== Protein composition of human blood serum used for nanoparticle corona formation ==

Human blood serum was analysed as the protein source in which metal oxide nanoparticles were incubated to form a protein corona. The protein corona is the layer of proteins that adsorbs onto a nanomaterial's surface when it meets a biological fluid, and it can change how the particle behaves and which cells take it up.

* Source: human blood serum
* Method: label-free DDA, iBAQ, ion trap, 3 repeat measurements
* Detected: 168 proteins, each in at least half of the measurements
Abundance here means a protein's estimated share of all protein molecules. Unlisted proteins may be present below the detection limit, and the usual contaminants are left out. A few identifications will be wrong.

* ALB, Albumin [60%]
* IGHG1, Immunoglobulin heavy constant gamma 1 [6%]
* APOA1, Apolipoprotein A-I [4.1%]
* IGKC, Immunoglobulin kappa constant [3.8%]
* SERPINA1, Alpha-1-antitrypsin [3.5%]
* IGHA1, Immunoglobulin heavy constant alpha 1 [2%]
* HPX, Hemopexin [1.5%]
* HP, Haptoglobin [1.5%]
* SERPINA3, Alpha-1-antichymotrypsin [1.3%]
* TTR, Transthyretin [1.2%]
* ORM1, Alpha-1-acid glycoprotein 1 [1%]
* IGLL5/IGLC1, Immunoglobulin lambda-like polypeptide 5 [0.87%]
* TF, Serotransferrin [0.81%]
* SAA4, Serum amyloid A-4 protein [0.77%]
* GC, Vitamin D-binding protein [0.66%]
* SERPING1, Plasma protease C1 inhibitor [0.63%]
* A2M, Alpha-2-macroglobulin [0.56%]
* AZGP1, Zinc-alpha-2-glycoprotein [0.48%]
* IGKV3-20, Immunoglobulin kappa variable 3-20 [0.41%]
* IGHG2, Immunoglobulin heavy constant gamma 2 [0.41%]
* C3, Complement C3 [0.41%]
* IGLC2/IGLC3/IGLC6, Immunoglobulin lambda constant 2 [0.39%]
* APOA4, Apolipoprotein A-IV [0.34%]
* IGKV2-29/IGKV2D-29/IGKV2D-26, Immunoglobulin kappa variable 2-29 [0.3%]
* APOC1, Apolipoprotein C-I [0.3%]
* CLU, Clusterin [0.29%]
* AHSG, Alpha-2-HS-glycoprotein [0.24%]
* IGHG4, Immunoglobulin heavy constant gamma 4 [0.23%]
* IGHM, Immunoglobulin heavy constant mu [0.21%]
* SERPINC1, Antithrombin-III [0.2%]
* HBB, Hemoglobin subunit beta [0.15%]
* APOE, Apolipoprotein E [0.14%]
* IGKV3-15/IGKV3D-7, Immunoglobulin kappa variable 3-15 [0.13%]
* VTN, Vitronectin [0.13%]
* A1BG, Alpha-1B-glycoprotein [0.13%]
* HRG, Histidine-rich glycoprotein [0.12%]
* AFM, Afamin [0.12%]
* APOC3, Apolipoprotein C-III [0.12%]
* APOD, Apolipoprotein D [0.11%]
* APOH, Beta-2-glycoprotein 1 [0.11%]
* APCS, Serum amyloid P-component [0.1%]
* APOB, Apolipoprotein B-100 [0.092%]
* CLEC3B, Tetranectin [0.092%]
* C4B, Complement C4-B [0.091%]
* ITIH4, Inter-alpha-trypsin inhibitor heavy chain H4 [0.087%]
* RBP4, Retinol-binding protein 4 [0.084%]
* SERPIND1, Heparin cofactor 2 [0.07%]
* ORM2, Alpha-1-acid glycoprotein 2 [0.066%]
* SERPINF1, Pigment epithelium-derived factor [0.063%]
* IGKV4-1, Immunoglobulin kappa variable 4-1 [0.063%]
* ACTG1/ACTB, Actin, cytoplasmic 2 [0.06%]
* AMBP, Protein AMBP [0.059%]
* IGHV4-59/IGHV4-38-2/IGHV4-30-4/…, Immunoglobulin heavy variable 4-59 [0.059%, seen in 2 of 3]
* AGT, Angiotensinogen [0.058%]
* WDR82, WD repeat-containing protein 82 [0.057%, seen in 2 of 3]
* APOC2, Apolipoprotein C-II [0.055%]
* JCHAIN, Immunoglobulin J chain [0.054%]
* APOM, Apolipoprotein M [0.052%]
* IGHV3-72, Immunoglobulin heavy variable 3-72 [0.049%, seen in 2 of 3]
* IGKV2-24/IGKV2D-24, Immunoglobulin kappa variable 2-24 [0.048%]
* IGHG3, Immunoglobulin heavy constant gamma 3 [0.045%]
* CP, Ceruloplasmin [0.043%]
* C1QC, Complement C1q subcomponent subunit C [0.042%]
* ITIH2, Inter-alpha-trypsin inhibitor heavy chain H2 [0.042%]
* IGLV3-21, Immunoglobulin lambda variable 3-21 [0.042%]
* IGLV1-47/IGLV1-44, Immunoglobulin lambda variable 1-47 [0.042%]
* ITIH1, Inter-alpha-trypsin inhibitor heavy chain H1 [0.041%]
* GSN, Gelsolin [0.04%]
* SERPINF2, Alpha-2-antiplasmin [0.037%]
* HBA1, Hemoglobin subunit alpha [0.036%]
* PKM, Pyruvate kinase PKM [0.036%, seen in 2 of 3]
* SELENOP, Selenoprotein P [0.035%]
* ENO1, Alpha-enolase [0.034%, seen in 2 of 3]
* F2, Prothrombin [0.034%]
* APOA2, Apolipoprotein A-II [0.033%]
* CFI, Complement factor I [0.032%]
* PTMA, Prothymosin alpha [0.031%, seen in 2 of 3]
* PRDX2, Peroxiredoxin-2 [0.03%, seen in 2 of 3]
* SERPINA6, Corticosteroid-binding globulin [0.029%]
* PFN1, Profilin-1 [0.028%]
* ALDOA, Fructose-bisphosphate aldolase A [0.027%]
* IGHV3-7/IGHV3-48/IGHV3-11/…, Immunoglobulin heavy variable 3-7 [0.025%]
* KNG1, Kininogen-1 [0.025%]
* IGKV1-5, Immunoglobulin kappa variable 1-5 [0.024%]
* CFB, Complement factor B [0.024%]
* IGLV3-25/IGLV3-27, Immunoglobulin lambda variable 3-25 [0.023%]
* PRDX1, Peroxiredoxin-1 [0.023%]
* PON1, Serum paraoxonase/arylesterase 1 [0.022%]
* C1S, Complement C1s subcomponent [0.022%]
* CFH, Complement factor H [0.02%]
* C4BPA, C4b-binding protein alpha chain [0.02%]
* APOL1, Apolipoprotein L1 [0.02%]
* RDX, Radixin [0.019%, seen in 2 of 3]
* LUM, Lumican [0.017%]
* RPL15, Large ribosomal subunit protein eL15 [0.016%, seen in 2 of 3]
* HPR, Haptoglobin-related protein [0.015%]
* IGHV5-51, Immunoglobulin heavy variable 5-51 [0.015%]
* PF4/PF4V1, Platelet factor 4 [0.015%, seen in 2 of 3]
* C9, Complement component C9 [0.014%]
* B2M, Beta-2-microglobulin [0.013%]
* PLG, Plasminogen [0.012%]
* IGHV3-74/IGHV3-53/IGHV3-66/…, Immunoglobulin heavy variable 3-74 [0.012%, seen in 2 of 3]
* IDH3B, Isocitrate dehydrogenase [NAD] subunit beta, mitochondrial [0.01%]
* CPN2, Carboxypeptidase N subunit 2 [0.0094%]
* F12, Coagulation factor XII [0.0088%]
* C1QB, Complement C1q subcomponent subunit B [0.0085%, seen in 2 of 3]
* IGHV3-49, Immunoglobulin heavy variable 3-49 [0.0083%, seen in 2 of 3]
* PGLYRP2, N-acetylmuramoyl-L-alanine amidase [0.0079%]
* SERPINA7, Thyroxine-binding globulin [0.0071%]
* MBL2, Mannose-binding protein C [0.0067%]
* APOC4, Apolipoprotein C-IV [0.0066%, seen in 2 of 3]
* IGLV3-19, Immunoglobulin lambda variable 3-19 [0.0059%, seen in 2 of 3]
* TUBA1A/TUBA1B/TUBA3E/…, Tubulin alpha-1A chain [0.0058%, seen in 2 of 3]
* UQCRC2, Cytochrome b-c1 complex subunit 2, mitochondrial [0.0058%, seen in 2 of 3]
* DNAH17, Dynein axonemal heavy chain 17 [0.0056%]
* SERPINA5, Plasma serine protease inhibitor [0.0052%]
* SELL, L-selectin [0.0052%, seen in 2 of 3]
* EZR, Ezrin [0.0052%, seen in 2 of 3]
* LGALS3BP, Galectin-3-binding protein [0.0051%]
* CDC5L, Cell division cycle 5-like protein [0.005%]
* CPN1, Carboxypeptidase N catalytic chain [0.0047%, seen in 2 of 3]
* C4BPB, C4b-binding protein beta chain [0.0047%]
* NOP9, Nucleolar protein 9 [0.0047%, seen in 2 of 3]
* IGLV9-49, Immunoglobulin lambda variable 9-49 [0.0046%]
* C5, Complement C5 [0.0039%]
* FCN3, Ficolin-3 [0.0037%]
* KLKB1, Plasma kallikrein [0.0036%]
* EEF1A1/EEF1A1P5/EEF1A2, Elongation factor 1-alpha 1 [0.0036%]
* KRT18, Keratin, type I cytoskeletal 18 [0.0033%, seen in 2 of 3]
* MCM2, DNA replication licensing factor MCM2 [0.0033%, seen in 2 of 3]
* PGK1, Phosphoglycerate kinase 1 [0.0033%, seen in 2 of 3]
* PHF6, PHD finger protein 6 [0.0032%, seen in 2 of 3]
* IGFALS, Insulin-like growth factor-binding protein complex acid labile subunit [0.0031%]
* LRG1, Leucine-rich alpha-2-glycoprotein [0.0031%]
* PROS1, Vitamin K-dependent protein S [0.003%]
* C8G, Complement component C8 gamma chain [0.0029%, seen in 2 of 3]
* IGFBP3, Insulin-like growth factor-binding protein 3 [0.0026%, seen in 2 of 3]
* C1R, Complement C1r subcomponent [0.0024%]
* STAT3, Signal transducer and activator of transcription 3 [0.0024%, seen in 2 of 3]
* OPTN, Optineurin [0.0024%, seen in 2 of 3]
* HIBCH, 3-hydroxyisobutyryl-CoA hydrolase, mitochondrial [0.0021%]
* C6, Complement component C6 [0.0021%, seen in 2 of 3]
* ECM1, Extracellular matrix protein 1 [0.0021%, seen in 2 of 3]
* IGHD, Immunoglobulin heavy constant delta [0.0019%]
* PROC, Vitamin K-dependent protein C [0.0018%, seen in 2 of 3]
* LPA, Apolipoprotein(a) [0.0018%, seen in 2 of 3]
* C2, Complement C2 [0.0017%, seen in 2 of 3]
* C7, Complement component C7 [0.0016%]
* FGA, Fibrinogen alpha chain [0.0016%]
* SERPINA4, Kallistatin [0.0015%, seen in 2 of 3]
* C8B, Complement component C8 beta chain [0.0015%, seen in 2 of 3]
* FBLN1, Fibulin-1 [0.0015%]
* PLTP, Phospholipid transfer protein [0.0014%, seen in 2 of 3]
* FN1, Fibronectin [0.0014%]
* DNAJA1, DnaJ homolog subfamily A member 1 [0.0013%, seen in 2 of 3]
* UGT2B4, UDP-glucuronosyltransferase 2B4 [0.0013%, seen in 2 of 3]
* C1QA, Complement C1q subcomponent subunit A [0.0011%, seen in 2 of 3]
* SF3B1, Splicing factor 3B subunit 1 [0.00075%, seen in 2 of 3]
* HGFAC, Hepatocyte growth factor activator serine protease [0.0007%, seen in 2 of 3]
* HABP2, Factor VII-activating protease [0.00068%]
* F10, Coagulation factor X [0.00054%, seen in 2 of 3]
* MKI67, Proliferation marker protein Ki-67 [0.00052%]
* F5, Coagulation factor V [0.00046%]
* VIM, Vimentin [0.00038%, seen in 2 of 3]
* GPLD1, Phosphatidylinositol-glycan-specific phospholipase D [0.00037%, seen in 2 of 3]
* ITSN1, Intersectin-1 [0.00032%, seen in 2 of 3]
* TBC1D4, TBC1 domain family member 4 [0.00023%, seen in 2 of 3]
* GOLIM4, Golgi integral membrane protein 4 [0.000045%, seen in 2 of 3]

Albumin dominates, followed by immunoglobulins, apolipoprotein A-I, alpha-1-antitrypsin and other abundant acute-phase and transport proteins, as expected for serum. Fibrinogen chains sit very low, consistent with their removal during clotting. A small amount of haemoglobin beta is detected, which may reflect minor haemolysis. The three replicates are technical repeats of the same serum, not separate individuals.